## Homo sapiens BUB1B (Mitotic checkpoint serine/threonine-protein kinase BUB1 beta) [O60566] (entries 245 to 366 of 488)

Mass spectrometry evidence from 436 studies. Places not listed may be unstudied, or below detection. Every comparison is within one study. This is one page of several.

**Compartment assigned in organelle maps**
  cytosol — NCI-H727 cells
  actin cytoskeleton, cytosol — HEK293 cells

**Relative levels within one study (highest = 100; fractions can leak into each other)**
  haematopoietic and lymphoid cancer cell lines 100, bone cancer cell lines 72, urinary tract cancer cells 62, endometrium cancer cell lines 59, down to biliary tract cancer cell lines 27
  CAL-51 cells 100, BT-20 cells 97, SUM149PT cells 84, HCC38 cells 59, down to MCF7 cells 40
  induced pluripotent stem cells 100, embryoid bodies 62, foreskin fibroblasts 22
  induced pluripotent stem cells 100, RKO cells 48, HT-29 cells 42
  embryonic stem cells 100, embryoid bodies 67, foreskin fibroblasts 52
  embryonic stem cells 100, embryoid bodies 46, foreskin fibroblasts 38
  U-937 cells 100, RS4;11 cells 77, KG-1 cells 53, PL-21 cells 51, down to ME-1 cells 7
  Hep3B cells 100, PH5CH hepatocytes 84, HuH-1 cells 65, HLE cells 37, down to SNU-387 cells 8
  K562 cells 100, Jurkat cells 96, LPS141 cells 94, A431 cells 89, down to MCF7 cells 32
  MIA PaCa-2 cells 100, Panc 10.05 cells 58, PANC-1 cells 57, HPAC cells 23, down to AsPC-1 cells 12
  K562 cells 100, HEK293 cells 80, U2OS cells 71, RKO cells 52, down to HepG2 cells 8
  Hep3B cells 100, PH5CM-LTb1 cells 98, PH5CH-LTm cells 84, PH5CH cells 84, down to SNU-387 cells 7
  fractions of neural stem cells: cytosol 100, whole 73, nucleus 49
  fractions of HEK293T cells: whole 100, microsomes 54, REEP5-positive ER membrane vesicles 34

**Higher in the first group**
  human 22Rv1 prostate cancer cells vs human RWPE-1 benign prostate epithelial cells | 22Rv1 prostate cancer cells vs benign RWPE-1 cells, both in MEM | 1.8× (n=3)
  human A375 melanoma cells | gemcitabine (20 nM, 24 h) vs untreated | 1.8× (n=3)
  primary B cells isolated from human peripheral blood and cultured | EBV infection (2 days) vs uninfected | 1.4× (n=3)
  primary B cells isolated from human peripheral blood and cultured | EBV infection (4 days) vs uninfected | 6.6× (n=3)
  primary B cells isolated from human peripheral blood and cultured | EBV infection (7 days) vs uninfected | 5.8× (n=3)
  primary B cells isolated from human peripheral blood and cultured | EBV infection (14 days) vs uninfected | 6.2× (n=3)
  primary B cells isolated from human peripheral blood and cultured | EBV infection (28 days) vs uninfected | 5.1× (n=3)
  human HCT116 colorectal cancer cells | BRG1 knockout after 8 months vs early time point | 1.6× (n=2)
  human HCT116 colorectal carcinoma cells | auranofin vs untreated control | 1.8× (n=3)
  human HEK293T cells | MG132 vs DMSO in complete medium | 1.7× (n=4)
  human HEK293T cells | MLN4924 vs DMSO in complete medium | 2.1× (n=4)
  human HEK293T cells | MLN4924 vs DMSO in cysteine-free medium | 1.5× (n=4)
  human HT-1080 cells | NCGC-6782 (1 µM, 24 h) vs DMSO | 1.6× (n=4)
  human hTERT-RPE-1 cells synchronised with palbociclib | 6 h (S phase) vs 0 h after release from palbociclib arrest | 1.6× (n=2)
  human hTERT-RPE-1 cells synchronised with palbociclib | 10 h (G2) vs 0 h after release from palbociclib arrest | 2.4× (n=2)
  human hTERT-RPE-1 cells synchronised with palbociclib | 15 h (M/early G1) vs 0 h after release from palbociclib arrest | 2.7× (n=2)
  human K029A melanoma cells | pitavastatin plus GGPP vs pitavastatin alone, in BRAF-inhibitor resistant cells | 2× (n=3)
  early-stage non-small cell lung cancer tumours | squamous cell carcinoma vs adenocarcinoma | 1.6× (n=32)
  early-stage non-small cell lung cancer tumours | large cell carcinoma vs adenocarcinoma | 1.5× (n=22)
  early-stage non-small cell lung cancer tumours | large cell neuroendocrine carcinoma vs adenocarcinoma | 1.6× (n=10)
  human MDA-MB-231 breast cancer cells | CX-5461 (18 h) vs untreated | 1.6× (n=5)
  human MEL202 uveal melanoma cells with SF3B1 R625G mutation | talazoparib (50 nM, 48 h) vs DMSO | 1.6× (n=3)
  human MEL202 R625G-DEG (SF3B1 revertant, degron knock-in) uveal melanoma cells | talazoparib (50 nM, 48 h) vs DMSO | 1.3× (n=2)
  human NB1 neuroblastoma cells | ALKAL2 (24 h) vs untreated | 1.5× (n=2)
  human PC3 prostate cancer cells vs human RWPE-1 benign prostate epithelial cells | PC3 prostate cancer cells vs benign RWPE-1 cells, both in MEM | 2.9× (n=3)
  laser-microdissected cells from formalin-fixed prostate tissue of a patient with signet ring cell carcinoma | signet ring carcinoma cells vs non-cancerous epithelial cells | quantified only in signet ring cells (n=3)
  human PSN1 pancreatic cancer cells | JNJ-64619178 plus indisulam (96 h) vs DMSO | 1.6× (n=8)
  human induced pluripotent stem cell-derived retinal pigment epithelium monolayers | 48 h after enzymatic dissociation vs undissociated monolayer | 3× (n=3)
  human RPE1 cells arrested in G1 with palbociclib | palbociclib alone (enlarged) vs palbociclib plus Torin1 for 6 days | 2.6× (n=3)
  human RPE1 cells arrested in G1 with palbociclib | enlarged cells vs contact-inhibited cells, both in palbociclib for 6 days | 2× (n=3)
  human RWPE-1 benign prostate epithelial cells | KSFM vs MEM culture medium in RWPE-1 cells | 1.8× (n=3)
  human SK-N-BE2 neuroblastoma cells | VZV infection (30 h) vs uninfected | 1.6× (n=4)
  human SKOV3-IP1 ovarian cancer cells | 500 nM decitabine vs untreated | 1.7× (n=3)
  human SUM159 breast cancer cells | MZ1-resistant vs parental | 2× (n=4)
  human U251 glioblastoma cells | 10 µM ALGERNON (72 h) vs untreated | 1.7× (n=3)
  human U251 glioblastoma cells under continuous temozolomide treatment | temozolomide for 21 days vs untreated | 1.7× (n=5)

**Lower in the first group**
  human 1BR3-hTERT immortalized fibroblasts | 6 Gy irradiation (48 h) vs untreated, in PBRM1 knockout cells | 3.2× (n=2)
  BRAF-inhibitor-resistant human A375R melanoma cells selected with PLX4032 vs human A375 melanoma cells | BRAF-inhibitor-resistant A375R vs parental A375, both DMSO-treated | 1.6× (n=4)
  human A431 epidermoid carcinoma cells | gefitinib (48 h) vs untreated, both with control siRNA | 1.7× (n=3)
  human A431 epidermoid carcinoma cells | gefitinib (48 h) vs untreated, both with BCL6 siRNA | 1.4× (n=3)
  human A549 cells | PR8 wild-type influenza A virus infection vs mock | 1.7× (n=6)
  human A549 cells | PR8 virus with NS1 F103/M106 infection vs mock | 1.8× (n=6)
  human A549 lung adenocarcinoma cells | dexamethasone (1 µM, 48 h) vs untreated | 3.3× (n=4)
  human A549-ACE2 cells | SARS-CoV-2 infection (24 h) vs mock | 3.3× (n=4)
  human A549-ACE2 cells | tubercidin vs DMSO, SARS-CoV infected | quantified only in SARS-CoV DMSO (n=4)
  human A673 Ewing sarcoma cells with doxycycline-inducible EWSR1-FLI1 shRNA | doxycycline-induced EWSR1-FLI1 knockdown vs untreated | 2.4× (n=3)
  chromatin fraction of human BLaER1 cells | 24 h after induction vs uninduced, both DMSO vehicle | 1.8× (n=3)
  human CHLA-10 Ewing sarcoma cells with doxycycline-inducible EWSR1-FLI1 shRNA | doxycycline-induced EWSR1-FLI1 knockdown vs untreated | 1.8× (n=3)
  10-week cortical organoids differentiated from human induced pluripotent stem cells vs human induced pluripotent stem cells (UCLiOO017-A-1 line) | cortical organoids (IDMA medium) vs undifferentiated iPSCs | quantified only in iPSC (n=3)
  cultured human cells (FamB set) | Torin plus ATR inhibitor vs Torin alone | 1.4× (n=4)
  human neural stem cells differentiated in culture for 14 days vs human neural stem cells in culture | 14 days of differentiation (PBS) vs undifferentiated | 1.6× (n=3)
  embryoid bodies differentiated from human hi12 iPSCs vs human hi12 induced pluripotent stem cells | embryoid bodies vs iPSCs | 1.6× (n=3)
  embryoid bodies differentiated from human H9 embryonic stem cells vs human H9 embryonic stem cells | embryoid body differentiation vs undifferentiated stem cells | 1.5× (n=3)
  embryoid bodies differentiated from human HS980 embryonic stem cells vs human HS980 embryonic stem cells | embryoid body differentiation vs undifferentiated stem cells | 2.2× (n=3)
  FACS-sorted erythroid cells from in vitro differentiation of human CD34+ hematopoietic stem and progenitor cells | orthochromatic stage vs polychromatophilic stage | 3.5× (n=4)
  human EW-22 Ewing sarcoma cells with doxycycline-inducible EWSR1-FLI1 shRNA | doxycycline-induced EWSR1-FLI1 knockdown vs untreated | 3.3× (n=3)
  human EW-3 Ewing sarcoma cells with doxycycline-inducible EWSR1-ERG shRNA | doxycycline-induced EWSR1-ERG knockdown vs untreated | 1.9× (n=3)
  patient-derived GNS166 glioma stem cells cultured as adherent neural stem cell cultures | 5 µM FRB44 vs untreated | 1.5× (n=4)
  human GSC456 glioblastoma stem cells | YRDC knockdown vs control knockdown, both in high threonine medium | 2.1× (n=4)
  human HAP1 cells | IFNα2a vs untreated, in USP18 knockout | 1.5× (n=3)
  human HAP1 cells | NUP58 hypomorphic mutant clones vs empty vector control, both early passage | 1.3× (n=3)
  human HCC827 lung adenocarcinoma cells | gefitinib-resistant HCC827/GR vs parental HCC827 | quantified only in HCC827 parental (n=3)
  human HCT116 colorectal cancer cells | miR-195-5p mimic vs negative control mimic | 1.8× (n=3)
  human HCT116 colorectal cancer cells | miR-497-5p mimic vs negative control mimic | 1.7× (n=3)
  human HCT116 colorectal cancer cells | CSC-enriched spheroids in serum-free 3D culture vs adherent parental cells in serum-containing medium | 9.3× (n=3)
  human HEK293T cells | cysteine-free medium vs complete medium (24 h) | 2× (n=4)
  human HL-60 acute myeloid leukemia cells | venetoclax-azacitidine resistant subline vs parental | 1.6× (n=4)
  human HMC3 microglial cells | narciclasine (24 h) vs DMSO | 2× (n=3)
  human HT-1080 fibrosarcoma cells | RSL3 vs vehicle (DMSO) | 1.4× (n=3)
  human HT-1080 cells | PSTK knockout vs wild type | 1.7× (n=5)
  human HT-1080 cells | PSTK knockout vs wild type, both treated with BSO | 2.1× (n=5)
  human HT29 colorectal cancer cells | PHD2 and GSTP1 double knockout vs control | 2.5× (n=3)
  NP-40-insoluble fraction of human IMR90 lung fibroblasts | replicative senescent vs proliferative | 2.7× (n=4)
  NP-40-insoluble fraction of human IMR90 lung fibroblasts | replicative senescent vs proliferative, both ATP-supplemented | 2.5× (n=4)
  NP-40-soluble fraction of human IMR90 lung fibroblasts | replicative senescent vs proliferative | 1.6× (n=4)
  total lysate of human IMR90 lung fibroblasts | replicative senescent vs proliferative | 2× (n=4)
  proliferative early-passage human IMR90 lung fibroblasts | Inflachromene (5 days) vs untreated | quantified only in untreated (n=3)
  proliferative early-passage human IMR90 lung fibroblasts | serum starvation (0.01% FBS, 1 day) vs complete medium | 6.9× (n=3)
  proliferative early-passage human IMR90 lung fibroblasts | hydrogen peroxide (2 h, lysed 24 h later) vs untreated | 1.9× (n=3)
  human IMR90 lung fibroblasts | replicative senescence vs proliferative cells | 1.9× (n=4)
  human IMR90 lung fibroblasts | replicative senescence vs proliferative | 1.6× (n=4)
  human IMR90 lung fibroblasts | replicative senescence vs proliferative, both treated with 8 uM Bortezomib for 4 h | 1.6× (n=4)
  human hiPSC-derived Ngn2-induced neurons vs human hiPSCs | Ngn2-induced neurons (18 days) vs hiPSCs | 9.1× (n=2)
  H9 human embryonic stem cells differentiating into induced neurons by NGN2 induction | day 1 vs day 0 of neuronal differentiation | 1.6× (n=2)
  H9 human embryonic stem cells differentiating into induced neurons by NGN2 induction | day 2 vs day 0 of neuronal differentiation | 2.4× (n=2)
  H9 human embryonic stem cells differentiating into induced neurons by NGN2 induction | day 4 vs day 0 of neuronal differentiation | 3.7× (n=2)
  H9 human embryonic stem cells differentiating into induced neurons by NGN2 induction | day 6 vs day 0 of neuronal differentiation | 3.7× (n=2); this study has 3 more such comparisons
  human iPSC-derived cells carrying doxycycline-inducible NGN2, cultured feeder-free | day 7 of neuronal induction vs undifferentiated iPSCs | quantified only in iPSC (n=3)
  human iPSC-derived endothelial cells vs human induced pluripotent stem cells | iPSC-derived endothelial cells (day 21) vs undifferentiated iPSCs | quantified only in iPSC (n=3)
  human induced pluripotent stem cells differentiated into keratinocytes in culture | day 17 of differentiation vs day 0 | 6.5× (n=5)
  human KOLF2.1J iPSCs differentiated into neurons in culture | day 3 of neuronal differentiation vs undifferentiated iPSCs | 1.7× (n=5)
  human KOLF2.1J iPSCs differentiated into neurons in culture | day 7 of neuronal differentiation vs undifferentiated iPSCs | 13× (n=5)
  human NGN3-inducible iPSC-derived neurons (NGN3m line) differentiated in culture | day 1 vs day 0 of doxycycline-induced NGN3 differentiation | 2.1× (n=3)
  human NGN3-inducible iPSC-derived neurons (NGN3m line) differentiated in culture | day 3 vs day 0 of doxycycline-induced NGN3 differentiation | 3.9× (n=3)
  human NGN3-inducible iPSC-derived neurons (NGN3m line) differentiated in culture | day 5 vs day 0 of doxycycline-induced NGN3 differentiation | 24× (n=3)
  human NGN3-inducible iPSC-derived neurons (NGN3m line) differentiated in culture | day 5 vs day 3 of doxycycline-induced NGN3 differentiation | 5.9× (n=3)
  human Ff-I01 iPSCs differentiated into hepatocyte-like cells in 2D culture | day 4 of differentiation vs day 0 iPSCs | 5.1× (n=2)
  human Ff-I01 iPSCs differentiated into hepatocyte-like cells in 2D culture | day 7 of differentiation vs day 0 iPSCs | 6.7× (n=3)
  human Ff-I01 iPSCs differentiated into hepatocyte-like cells in 2D culture | day 9 of differentiation vs day 0 iPSCs | 5.4× (n=3)
  human Ff-I01 iPSCs differentiated into hepatocyte-like cells in 2D culture | day 11 of differentiation vs day 0 iPSCs | 9.3× (n=3); this study has 3 more such comparisons
  human K029A melanoma cells | pitavastatin (24 h) vs DMSO, in BRAF-inhibitor resistant cells | 1.9× (n=3)
  chronically BRAF-inhibitor adapted human K029A melanoma cells | pitavastatin (24 h) vs DMSO, in LacZ-expressing cells | 1.5× (n=3)
  human K562 cells with SNORD127 gene inactivated | PMA vs untreated, in SNORD127-inactivated cells | 2.4× (n=3)
  human K562 cells with SNORD98 gene inactivated | PMA vs untreated, in SNORD98-inactivated cells | 2.2× (n=4)
  human K562 cells with SNORD91A gene inactivated | PMA vs untreated, in SNORD91A-inactivated cells | quantified only in SNORD91A KO untreated (n=4)
  immortalized human KM155C25 skeletal muscle satellite cells | differentiation day 1 (24 h) vs proliferating myoblasts (day -1) | 1.7× (n=3)